SEC22B, SEC22 homolog B, vesicle trafficking protein in Bos taurus

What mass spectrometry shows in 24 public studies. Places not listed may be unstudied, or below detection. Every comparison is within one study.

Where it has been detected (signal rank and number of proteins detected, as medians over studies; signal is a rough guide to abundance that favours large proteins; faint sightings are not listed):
- embryo	rank 150 of 1700 (1 study)
- anterior pituitary	rank 260 of 3800 (1 study)
- 4-6 cell embryo	rank 170 of 1600 (1 study)
- 8-12 cell embryo	rank 220 of 1600 (1 study)
- submandibular gland	rank 430 of 3100 (1 study)
- endometrial epithelial cells	rank 360 of 1700 (1 study)
- MDBK cells (Bos taurus with Caprine alphaherpesvirus 1)	rank 510 of 3100 (1 study)
- oocytes	rank 270 of 700 (2 studies, 260 to 280)
- MDBK cells	rank 610 of 3100 (1 study)
- peripheral blood lymphocytes	rank 480 of 1900 (1 study)
- granulosa cells	rank 730 of 4100 (1 study)
- kidney	rank 830 of 5200 (1 study)
- myoblasts	rank 860 of 4800 (1 study)
- testis	rank 830 of 4400 (1 study)
- corpus luteum	rank 660 of 1700 (1 study)
- arcuate nucleus	rank 1100 of 4300 (1 study)
- blastocyst	rank 830 of 2200 (2 studies, 800 to 860)
- rumen epithelium	rank 1100 of 3000 (1 study)
- sperm	rank 910 of 2000 (2 studies, 790 to 1000)
- cerebral cortex	rank 760 of 1200 (1 study)

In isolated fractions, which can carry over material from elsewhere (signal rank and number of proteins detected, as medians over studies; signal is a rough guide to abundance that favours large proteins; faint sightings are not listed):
- lens cortex, insoluble fraction	rank 340 of 1200 (1 study)
- rod outer segments, membranes	rank 590 of 2900 (1 study)
- heart, mitochondria	rank 980 of 3500 (1 study)

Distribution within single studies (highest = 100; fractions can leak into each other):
- 4-6 cell embryo 100, 8-12 cell embryo 85, blastocyst 31

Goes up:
- mechanical injury vs uninjured — culture medium of knee articular cartilage explants from 1-2-week-old calves — 3.6x (n=3)
- conventional differentiation medium vs undifferentiated myoblasts in myoblast medium — primary bovine myoblast lines derived from skeletal muscle and expanded in culture — 1.7x (n=2)